Title: WHY3, Single-stranded DNA-binding protein WHY3, chloroplastic in Arabidopsis thaliana

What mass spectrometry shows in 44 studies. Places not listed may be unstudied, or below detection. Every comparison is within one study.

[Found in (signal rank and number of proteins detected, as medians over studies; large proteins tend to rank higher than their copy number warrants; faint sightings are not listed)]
- cultured cells: no. 810 of 3500 (3 studies, 780 to 2100)
- cell suspension culture: no. 1000 of 4800 (1 study)
- seed: no. 1500 of 7800 (1 study)
- shoot: no. 1600 of 4400 (5 studies, 960 to 2100)
- seedling (Arabidopsis thaliana with Actinacidiphila bryophytorum): no. 1200 of 2400 (1 study)
- seedling: no. 1500 of 3900 (18 studies, middle half 1300 to 1800)
- rosette: no. 1700 of 3800 (3 studies, 1600 to 1800)
- seedling (Arabidopsis thaliana with Actinacidiphila cocklensis): no. 1400 of 2400 (1 study)
- leaf: no. 1800 of 3100 (6 studies, 940 to 1900)
- whole plant: no. 2200 of 4600 (5 studies, 1600 to 2500)
- root: no. 2700 of 5700 (4 studies, 2600 to 3500)

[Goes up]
- 48 h vs 26 h after imbibition [seeds of Arabidopsis thaliana Col-0]: 2.7× (n=3)
- clpc1 mutant vs wild type [seedlings of Arabidopsis thaliana Col-0]: 1.9× (n=3)
- gun1-101 clpc1 double mutant (20 days) vs wild type (11 days) [seedlings of Arabidopsis thaliana Col-0]: 1.7× (n=3)
- 24 h white light vs 0 h (etiolated) [whole seedlings of Arabidopsis thaliana Col-0 grown 3 days in the dark]: 1.9× (n=3)
- 72 h white light vs 0 h (etiolated) [whole seedlings of Arabidopsis thaliana Col-0 grown 3 days in the dark]: 2.2× (n=3)
- 96 h white light vs 0 h (etiolated) [whole seedlings of Arabidopsis thaliana Col-0 grown 3 days in the dark]: 1.9× (n=3)

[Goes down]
- lincomycin vs untreated, in Col-0 [6-day-old Arabidopsis thaliana Col-0 seedlings]: 1.7× (n=3)
- nitrogen starvation vs control with nitrogen [Arabidopsis thaliana Col-0 plants]: 1.9× (n=4)
- nitrogen starvation vs control with nitrogen, in atg5 knockout [Arabidopsis thaliana plants]: 2.3× (n=4)
- nitrogen starvation vs control with nitrogen, in atg7 knockout [Arabidopsis thaliana plants]: 1.9× (n=4)
- nitrogen starvation vs control with nitrogen, in atg8 nine-gene mutant [Arabidopsis thaliana plants]: 2× (n=4)

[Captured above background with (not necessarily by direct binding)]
- K48-linked tetraubiquitin pull-down vs monoubiquitin [pull-downs from leaves of four-week-old Arabidopsis thaliana plants 24 h after spraying with 0.5 mM salicylic acid]: quantified only in K48 chains (n=3)
- M1-linked tetraubiquitin pull-down vs monoubiquitin [pull-downs from leaves of four-week-old Arabidopsis thaliana plants 24 h after spraying with 0.5 mM salicylic acid]: quantified only in M1 chains (n=3)
- AtGRP7 RNA-bait pull-down vs empty beads [pull-downs with beads from nucleoplasmic protein extract of Arabidopsis thaliana]: 3.6× (n=4)
- pri-miR159a stem-loop RNA pull-down vs empty beads [streptavidin bead pull-downs of nucleoplasmic extracts from aerial parts of 14-day-old Arabidopsis thaliana Col-0 plants]: 4.9× (n=4)